**Dmel\CG5059 (CG5059, isoform A), Drosophila melanogaster [Q9VPD6]**

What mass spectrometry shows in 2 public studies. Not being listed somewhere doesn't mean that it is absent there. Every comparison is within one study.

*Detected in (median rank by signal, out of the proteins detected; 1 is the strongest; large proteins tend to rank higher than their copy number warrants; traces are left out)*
  midgut; #870 of 1400 (1 study)

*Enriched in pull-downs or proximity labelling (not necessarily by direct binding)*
  NeutrAvidin pull-downs of biotinylated proteins from fat body of Drosophila melanogaster larvae 6 h after wing imaginal disc ablation | cytosolic V5-TurboID vs lacZ without TurboID | quantified only in cytosolic V5-TurboID (n=3)
  NeutrAvidin pull-downs of biotinylated proteins from fat body of non-ablated Drosophila melanogaster larvae, sampled at the 0 h time point | cytosolic V5-TurboID vs lacZ without TurboID | quantified only in cytosolic V5-TurboID (n=3)